Title: PE O-18:2_18:2

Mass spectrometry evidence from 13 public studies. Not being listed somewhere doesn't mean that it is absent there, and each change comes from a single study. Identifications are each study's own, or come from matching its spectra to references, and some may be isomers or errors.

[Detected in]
blood plasma (Homo sapiens); 2 studies
tongue (Homo sapiens); 1 study
adrenal gland (Mus musculus); 1 study
brown adipose tissue (Mus musculus); 1 study
ear skin (Mus musculus); 1 study
eye (Mus musculus); 1 study
feces (Mus musculus); 1 study
kidney (Mus musculus); 1 study
skeletal muscle (Mus musculus); 1 study
small intestine (Mus musculus); 1 study
testis (Mus musculus); 1 study
blood serum (Mus musculus); 1 study
lung (Mus musculus); 1 study
lung (Mus musculus with Mycobacterium tuberculosis); 1 study
liver (Mus musculus); 1 study
heart (Mus musculus); 1 study
CD8+ T cells (Mus musculus); 1 study
gastrocnemius muscle (Rattus norvegicus); 1 study
heart (Rattus norvegicus); 1 study
lung (Rattus norvegicus); 1 study
brown adipose tissue (Rattus norvegicus); 1 study
white adipose tissue (Rattus norvegicus); 1 study
optic chiasm (Xenopus laevis); 1 study
optic tectum (Xenopus laevis); 1 study

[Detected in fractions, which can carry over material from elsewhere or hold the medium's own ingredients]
skeletal muscle, mitochondria (Mus musculus); 1 study

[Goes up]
phosphoethanolamine (1 day) vs control medium, in activated OT-I CD8+ T cells from mice expanded in culture: 6.7× (n=5)
phosphoethanolamine (3 days) vs control medium, in activated OT-I CD8+ T cells from mice expanded in culture: 2.6× (n=5)
phosphoethanolamine (5 days) vs control medium, in activated OT-I CD8+ T cells from mice expanded in culture: 4.4× (n=5)
Fads2 knockout vs wild type, in eye of 8-10 week old male C57BL/6J mice: 1.9× (n=3)
4 weeks after Mycobacterium tuberculosis infection vs uninfected, in lung of adult female BALB/c mice: 1.9× (n=6)
12 weeks after Mycobacterium tuberculosis infection vs uninfected, in lung of adult female BALB/c mice: 1.7× (n=5)

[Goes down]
lauric acid-rich diet vs normal chow, both with vehicle, in plasma of female mice with experimental autoimmune encephalomyelitis: 2.8× (n=9)